CDC15 (Cell division control protein 15) in Saccharomyces cerevisiae

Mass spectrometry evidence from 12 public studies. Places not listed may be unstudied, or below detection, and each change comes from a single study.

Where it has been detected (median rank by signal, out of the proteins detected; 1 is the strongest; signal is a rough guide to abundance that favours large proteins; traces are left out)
cultured cells [no. 2100 of 3800 (6 studies, 390 to 3100)]

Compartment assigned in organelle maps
cytosol [yeast cells]

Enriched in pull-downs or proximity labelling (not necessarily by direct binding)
HA-PUB1 WT pull-down vs background control pull-down, in anti-HA pull-downs from Saccharomyces cerevisiae cell lysates: quantified only in PUB1 WT (n=5)
HA-PUB1 mutant N pull-down vs background control pull-down, in anti-HA pull-downs from Saccharomyces cerevisiae cell lysates: quantified only in PUB1 mutant N (n=5)
GFP-Sgt1 pull-down vs GFP alone, at 30 °C, in anti-GFP pull-downs from Saccharomyces cerevisiae cells expressing GFP or GFP-Sgt1: 2.4x (n=4)
GFP-Sgt1 pull-down vs GFP alone, after heat shock at 42 °C for 30 min, in anti-GFP pull-downs from Saccharomyces cerevisiae cells expressing GFP or GFP-Sgt1: 2.3x (n=4)

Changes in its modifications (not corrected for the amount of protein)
S19 phosphorylation (P27636): nitrogen starvation vs exponential growth, wild type, in Saccharomyces cerevisiae wild-type cells grown in synthetic dextrose complete medium: 1.6x lower (n=6)
S309 phosphorylation (P27636): starvation vs exponential growth, in Saccharomyces cerevisiae BY4741 cells: 4.5x lower (n=2)
S311 phosphorylation (P27636): nitrogen starvation vs exponential growth, wild type, in Saccharomyces cerevisiae wild-type cells grown in synthetic dextrose complete medium: 2.4x lower (n=6)
S574 phosphorylation (P27636): starvation vs exponential growth, in Saccharomyces cerevisiae BY4741 cells: quantified only in Exponential (n=2)
S582 phosphorylation (P27636): nitrogen starvation vs exponential growth, wild type, in Saccharomyces cerevisiae wild-type cells grown in synthetic dextrose complete medium: 1.7x higher (n=6)
S946 phosphorylation (P27636): 8 days of starvation vs exponential growth, both untreated, in Saccharomyces cerevisiae cells grown in SD medium: 2.1x lower (n=3)
T13 phosphorylation (P27636): rim15 deletion vs wild type, both treated with rapamycin for 1 h, in Saccharomyces cerevisiae cells grown in synthetic dextrose complete medium: 2.4x lower (n=3)
T564 phosphorylation (P27636): nitrogen starvation vs exponential growth, wild type, in Saccharomyces cerevisiae wild-type cells grown in synthetic dextrose complete medium: 1.8x higher (n=6)